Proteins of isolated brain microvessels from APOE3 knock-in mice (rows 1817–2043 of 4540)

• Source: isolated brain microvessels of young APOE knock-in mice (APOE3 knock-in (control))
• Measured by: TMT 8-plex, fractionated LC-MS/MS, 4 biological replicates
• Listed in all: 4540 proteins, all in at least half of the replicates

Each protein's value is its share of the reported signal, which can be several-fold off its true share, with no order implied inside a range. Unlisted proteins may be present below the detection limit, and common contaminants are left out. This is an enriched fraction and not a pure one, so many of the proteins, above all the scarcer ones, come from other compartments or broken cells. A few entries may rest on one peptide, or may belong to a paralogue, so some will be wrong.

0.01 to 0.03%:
• 2900026A02Rik
• Acap2
• Acsl3
• Actr10
• Adcy5
• Adnp
• Ahcy
• Akap13
• Aldh5a1
• Aldoc
• Alg9
• Ap1g1
• Apob
• Arfgap1
• Arfgef2
• Arhgap17
• Arhgap26
• Arpc3
• Arpc5
• Asl
• Atp6v0d1
• Atp6v1h
• Bag2
• Bcar1
• Bcs1l
• Bicd2
• Blvra
• Bpnt1
• C4b
• Cc2d1a
• Ccdc127
• Ccdc88c
• Cd163
• Cdc16
• Cdc23
• Cdk17
• Cdk5rap3
• Chmp1a
• Chmp3
• Chtop
• Clasp1
• Clcn2
• Clta
• Cnot3
• Col4a2
• Cox4i2
• Ctbp1
• Cul4a
• Cyb5b
• Dbi
• Dctn4
• Ddah1
• Ddx19a
• Dgke
• Diaph2
• Dnajc11
• Dock11
• Dstn
• Dtd1
• Dus3l
• Echdc1
• Ehmt1
• Elavl1
• Elmsan1
• Entpd5
• Epb42
• Eps15
• Fcgrt
• Fhl2
• Fhod1
• Fibp
• Fkbp7
• Fmo5
• Fut11
• Fxr2
• Gimap1
• Gja1
• Gnl3
• Gpkow
• Grb2
• H1fx
• Habp2
• Hacl1
• Hbegf
• Hdac2
• Hectd4
• Hint3
• Hmgb3
• Homer3
• Hsd17b10
• Hsd17b4
• Hsdl2
• Hspb1
• Igkc
• Kdm2a
• Kgd4
• Kif1c
• Lancl1
• Lgals1
• Lifr
• Lman2
• Lnpk
• Lrp4
• Lypla1
• M6pr
• Man2b2
• Mapk3
• Mapre3
• Mbd2
• Mbd3
• Me3
• Men1
• Mettl16
• Mia2
• Mipep
• Mon2
• Mpc2
• Mpdz
• Mpzl1
• Mrps22
• Mrps7
• Mtatp8
• Mtss1
• Ncor1
• Ncstn
• Ndufa4l2
• Nmi
• Npepl1
• Nubpl
• Nudt12
• Otud7b
• Pabpn1
• Pbrm1
• Pcbp1
• Pccb
• Pcnt
• Pdlim3
• Pfdn1
• Pfdn2
• Phactr4
• Pigs
• Plxnd1
• Pmpcb
• Poglut1
• Poldip3
• Polr2e
• Polr2l
• Pon2
• Postn
• Ppie
• Ppp1r12b
• Ppp1r21
• Ppt1
• Prdx4
• Prdx5
• Prkcd
• Prkg1
• Prnp
• Pros1
• Prr14
• Psma2
• Ptma
• Ptpn12
• Ptpn23
• Ptprc
• Ranbp1
• Rassf8
• Raver1
• Rdh13
• Reep3
• Rfc1
• Rnf214
• Rpl17
• Rpl19
• Rpl35a
• Rplp2
• Rpn2
• S100a1
• Sap18
• Sar1a
• Scaf4
• Sec24c
• Sec24d
• Selenot
• Serpina1a
• Sh3glb2
• She
• Sigirr
• Sirpa
• Slc7a1
• Slc8a2
• Snca
• Ssr2
• Stat3
• Stat6
• Stoml2
• Strip1
• Sun2
• Suox
• Synpo
• Taf6
• Taok3
• Tcf12
• Them6
• Thoc5
• Timm9
• Tmem11
• Tmem30a
• Tmem65
• Tmlhe
• Tmprss13
• Tmsb4x
• Trappc8
• Trim14
• Tsn
• Tspan15
• Unkl
• Usp10
• Vac14
• Vps13a
• Vps13d
• Vps16
• Vps29
• Wdr5
• Wnk1
• Wwc1
• Yipf3